**COPG1 Coatomer subunit gamma-1, Bos taurus**

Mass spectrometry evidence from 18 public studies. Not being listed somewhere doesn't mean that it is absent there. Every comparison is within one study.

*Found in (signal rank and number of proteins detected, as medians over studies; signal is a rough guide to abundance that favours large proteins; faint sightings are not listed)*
- anterior pituitary	rank 260 of 3800 (1 study)
- rumen epithelium	rank 250 of 3000 (1 study)
- 4-6 cell embryo	rank 190 of 1600 (1 study)
- submandibular gland	rank 280 of 3100 (1 study)
- 8-12 cell embryo	rank 230 of 1600 (1 study)
- MDBK cells	rank 340 of 3100 (1 study)
- MDBK cells (Bos taurus with Caprine alphaherpesvirus 1)	rank 350 of 3100 (1 study)
- embryo	rank 270 of 1700 (1 study)
- kidney	rank 480 of 5200 (1 study)
- corpus luteum	rank 300 of 1700 (1 study)
- granulosa cells	rank 500 of 4100 (1 study)
- testis	rank 540 of 4400 (1 study)
- endometrial epithelial cells	rank 400 of 1700 (1 study)
- arcuate nucleus	rank 700 of 4300 (1 study)
- blastocyst	rank 580 of 2200 (2 studies, 340 to 820)
- myoblasts	rank 940 of 4800 (1 study)
- oocytes	rank 450 of 840 (1 study)

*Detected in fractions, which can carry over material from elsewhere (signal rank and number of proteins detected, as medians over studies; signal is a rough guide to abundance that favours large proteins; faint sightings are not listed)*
- uterine fluid, extracellular vesicles	rank 300 of 1600 (2 studies, 240 to 360)
- oviduct, decellularized extracellular matrix	rank 650 of 2500 (1 study)
- ovarian medulla, decellularized extracellular matrix	rank 650 of 2200 (1 study)

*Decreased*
- corpus luteum of German Fleckvieh dairy cows; estrous cycle day 8-12 vs day 5-7: 2x (n=8)